Amine sulfotransferase (Sult3a1) in Mus musculus

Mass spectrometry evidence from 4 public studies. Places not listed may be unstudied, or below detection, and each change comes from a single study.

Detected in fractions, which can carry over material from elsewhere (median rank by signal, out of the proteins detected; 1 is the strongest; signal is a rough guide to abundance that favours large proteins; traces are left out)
- liver, cytoplasm: #1200 of 6600 (1 study)

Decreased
- Apc/Smad4 intestinal cancer cachexia vs wild-type littermates, females [liver of C57BL/6N-background mice]: 2.7× (n=2)
- hepatocyte Tsc1 knockout vs wild type [livers of adult female mice after 24 h fasting]: 2.1× (n=4)
- hepatocyte Tsc1 knockout with RagA GTP vs wild type [livers of adult female mice after 24 h fasting]: 3.2× (n=4)

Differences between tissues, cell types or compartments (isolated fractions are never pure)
- kidney vs liver, ZT4 [Mus musculus nuclear extract]: quantified only in Liver ZT4 (n=3)
- kidney vs liver, ZT7 [Mus musculus nuclear extract]: quantified only in Liver ZT7 (n=3)
- kidney vs liver, ZT10 [Mus musculus nuclear extract]: quantified only in Liver ZT10 (n=3)
- lung vs liver, ZT7 [Mus musculus nuclear extract]: quantified only in Liver ZT7 (n=3)
- lung vs liver, ZT10 [Mus musculus nuclear extract]: quantified only in Liver ZT10 (n=3)